Title: KRT12, Keratin, type I cytoskeletal 12 in Homo sapiens [Q99456]

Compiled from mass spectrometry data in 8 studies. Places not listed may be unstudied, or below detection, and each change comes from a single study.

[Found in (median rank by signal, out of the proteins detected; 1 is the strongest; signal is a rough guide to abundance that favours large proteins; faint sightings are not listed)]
* epidermal keratinocytes: no. 480 of 3400 (2 studies, 450 to 500)
* SiHa cells: no. 430 of 1400 (1 study)
* dental plaque (microbial community with Homo sapiens): no. 680 of 2500 (1 study)
* saliva: no. 680 of 1000 (1 study)
* melanoma: no. 3300 of 7300 (1 study)

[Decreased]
* eosinophilic esophagitis vs healthy control, in esophageal epithelial biopsies from adults: 1.7× (n=10)
* lesional psoriasis skin vs healthy control skin, in laser-microdissected inner epidermis (excluding stratum corneum) of human skin biopsies: 1.5× (n=8)